# Small-protein-enriched mouse plasma after three weeks at 5 °C versus 30 °C

Male C57BL/6J mice were housed alone for three weeks in the cold (5 °C) or at thermoneutrality (30 °C). Plasma was collected by tail bleed and processed with a small-protein enrichment method before label-free proteomics. Cold adaptation changes how fuels move between brown fat, white fat and liver, and circulating proteins may carry some of these signals between organs.

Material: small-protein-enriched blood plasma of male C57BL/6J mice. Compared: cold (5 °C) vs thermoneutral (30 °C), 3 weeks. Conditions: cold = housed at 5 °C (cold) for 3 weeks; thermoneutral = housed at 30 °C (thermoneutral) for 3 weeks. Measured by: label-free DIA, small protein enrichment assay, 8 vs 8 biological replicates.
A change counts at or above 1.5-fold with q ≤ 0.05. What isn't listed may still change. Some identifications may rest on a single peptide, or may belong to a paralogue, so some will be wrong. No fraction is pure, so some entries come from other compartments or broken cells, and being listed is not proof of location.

Of 395 proteins compared, 21 were higher and 27 lower in “cold” than in “thermoneutral”.

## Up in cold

| symbol | description | factor | consistent replicates |
| --- | --- | --- | --- |
| Mup1/Mup2 | Major urinary protein 1 | 3.2-fold | 8/8 |
| Mup17/Mup1/Mup2 | Major urinary protein 17 | 2.8-fold | 8/8 |
| Ighg2b | Immunoglobulin heavy constant gamma 2B | 2.6-fold | 8/8 |
| Tpi1 | Triosephosphate isomerase | 2.5-fold | 8/8 |
| Igfbp2 | Insulin-like growth factor-binding protein 2 | 2.1-fold | 6/6 |
| C8g | Complement component C8 gamma chain | 1.9-fold | 8/8 |
| C8a | Complement component C8 alpha chain | 1.9-fold | 8/8 |
| Ahsg | Alpha-2-HS-glycoprotein | 1.8-fold | 8/8 |
| Lifr | Leukemia inhibitory factor receptor | 1.8-fold | 8/8 |
| Tf | Serotransferrin | 1.8-fold | 8/8 |
| Azgp1 | Zinc-alpha-2-glycoprotein | 1.7-fold | 8/8 |
| Cycs | Cytochrome c, somatic | 1.7-fold | 8/8 |
| Psme1 | Proteasome activator complex subunit 1 | 1.7-fold | 8/8 |
| Inhca | Inhibitor of carbonic anhydrase | 1.7-fold | 6/8 |
| Hrg | Histidine-rich glycoprotein | 1.7-fold | 8/8 |
| Egfr | Epidermal growth factor receptor | 1.7-fold | 8/8 |
| C9 | Complement component C9 | 1.6-fold | 8/8 |
| Ywhaz | 14-3-3 protein zeta/delta | 1.6-fold | 8/8 |
| Crp | C-reactive protein | 1.6-fold | 6/7 |
| Pglyrp2 | N-acetylmuramoyl-L-alanine amidase | 1.5-fold | 8/8 |
| Cndp1 | Beta-Ala-His dipeptidase | 1.5-fold | 7/7 |

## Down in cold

| gene name | protein name | factor | consistent replicates |
| --- | --- | --- | --- |
| Hmgn2 | Non-histone chromosomal protein HMG-17 | 6.1-fold | 4/4 |
| Ptprd | Receptor-type tyrosine-protein phosphatase delta | 4.7-fold | 4/4 |
| Pcsk9 | Proprotein convertase subtilisin/kexin type 9 | 4.7-fold | 8/8 |
| H2ac4/H2ac6/H2ac7/… | Histone H2A type 1-B | 3.1-fold | 7/8 |
| Retnla | Resistin-like alpha | 2.8-fold | 8/8 |
| Serpina7 | Thyroxine-binding globulin | 2.3-fold | 8/8 |
| Bpifa2 | BPI fold-containing family A member 2 | 2.2-fold | 7/7 |
| C4bpa | C4b-binding protein | 2.2-fold | 8/8 |
| H1-0 | Histone H1.0 | 2.2-fold | 5/5 |
| Rundc3a | RUN domain-containing protein 3A | 2-fold | 8/8 |
| Ncl | Nucleolin | 2-fold | 7/7 |
| Tmod2 | Tropomodulin-2 | 1.9-fold | 6/6 |
| Apoc1 | Apolipoprotein C-I | 1.9-fold | 8/8 |
| Mup3 | Major urinary protein 3 | 1.8-fold | 7/8 |
| Tgfbi | Transforming growth factor-beta-induced protein ig-h3 | 1.8-fold | 8/8 |
| Apoa1 | Apolipoprotein A-I | 1.8-fold | 8/8 |
| Tpbgl | Trophoblast glycoprotein-like | 1.8-fold | 8/8 |
| Gm94 | Uncharacterized protein C5orf46 homolog | 1.8-fold | 8/8 |
| Gc | Vitamin D-binding protein | 1.8-fold | 8/8 |
| Ly6e | Lymphocyte antigen 6E | 1.7-fold | 7/7 |
| Coro1b | Coronin-1B | 1.7-fold | 8/8 |
| Apoe | Apolipoprotein E | 1.7-fold | 8/8 |
| Adamts2 | A disintegrin and metalloproteinase with thrombospondin motifs 2 | 1.7-fold | 7/7 |
| Bglap3/Bglap/Bglap2 | Osteocalcin-related protein | 1.6-fold | 7/8 |
| Serpinf1 | Pigment epithelium-derived factor | 1.6-fold | 8/8 |
| Rbp4 | Retinol-binding protein 4 | 1.5-fold | 7/8 |
| Tcn2 | Transcobalamin-2 | 1.5-fold | 8/8 |

Pcsk9, which promotes breakdown of the LDL receptor, is lower in cold-adapted mice, and fetuin-A (Ahsg) is higher. Several nuclear proteins are lower in the cold, including histones, Hmgn2 and nucleolin. These may reflect cells broken during blood collection rather than changes in circulation.